BT_4738 Formate acetyltransferase (EC 2.3.1.54) (Pyruvate formate-lyase), Bacteroides thetaiotaomicron [Q89YJ3]

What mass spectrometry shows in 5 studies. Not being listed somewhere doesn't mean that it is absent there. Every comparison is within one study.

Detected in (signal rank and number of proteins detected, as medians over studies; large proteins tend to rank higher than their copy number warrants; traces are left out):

- cultured cells — #340 of 1900 (4 studies, 86 to 790)
- cultured cells (Bacteroides thetaiotaomicron with Agathobacter rectalis) — #360 of 2000 (1 study)

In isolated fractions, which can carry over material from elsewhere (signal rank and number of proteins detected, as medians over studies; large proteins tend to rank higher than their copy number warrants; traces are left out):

- cultured cells, membranes — #180 of 3200 (1 study)

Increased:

- whole cells of Bacteroides thetaiotaomicron VPI-5482; ppGpp0 in rokA deletion vs rokA deletion alone: 3.3× (n=5)

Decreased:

- Bacteroides thetaiotaomicron VPI-5482 cultures in minimal medium; egg-white protein vs glucose as sole carbon source: 2.9× (n=3)
- Bacteroides thetaiotaomicron VPI-5482 cultures in minimal medium; mucin vs glucose as sole carbon source: 2.7× (n=3)
- Bacteroides thetaiotaomicron VPI-5482 cultures in minimal medium; soy protein vs glucose as sole carbon source: 2.7× (n=3)
- Bacteroides thetaiotaomicron VPI-5482 cultures in minimal medium; yeast protein vs glucose as sole carbon source: 2.9× (n=3)
- Bacteroides thetaiotaomicron grown anaerobically in mGAM medium; co-culture with Agathobacter rectalis vs mono-culture: 3.8× (n=4)
- whole cells of Bacteroides thetaiotaomicron VPI-5482; rokA (glucokinase) deletion vs wild type: 3× (n=5)